## Cupriavidus metallidurans rpsQ (Small ribosomal subunit protein uS17) [Q1LI46]

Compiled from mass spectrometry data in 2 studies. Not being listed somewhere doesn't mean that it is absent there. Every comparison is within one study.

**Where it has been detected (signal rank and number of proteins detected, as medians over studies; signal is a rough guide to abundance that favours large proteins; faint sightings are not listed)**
• cultured cells: rank 590 of 1900 (2 studies, 540 to 640)

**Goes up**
• Cupriavidus metallidurans CH34 cells in mineral water; copper ions (3 days) vs untreated: 2.6-fold (n=3)
• Cupriavidus metallidurans CH34 cells in mineral water; copper ions (4 days) vs untreated: 2.3-fold (n=3)